# C47B2.9 RNA-binding S4 domain-containing protein, Caenorhabditis elegans

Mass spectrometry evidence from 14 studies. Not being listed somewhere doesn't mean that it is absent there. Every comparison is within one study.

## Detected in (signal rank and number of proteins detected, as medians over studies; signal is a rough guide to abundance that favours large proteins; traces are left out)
whole organism  #1700 of 4300 (4 studies, 1600 to 1800)
whole animal  #2100 of 5000 (3 studies, 1900 to 3100)
dauer larva  #2000 of 3100 (1 study)
young adult  #2700 of 5200 (2 studies, 2400 to 3000)
whole body  #3100 of 5100 (3 studies, 2200 to 3300)

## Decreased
day 15 vs day 1 of adulthood, wild type — whole adult C. elegans worms — 1.7× (n=4)
adult day 12 vs adult day 2, both control RNAi — whole adult Caenorhabditis elegans worms fed E. coli HT115 — 1.6× (n=5)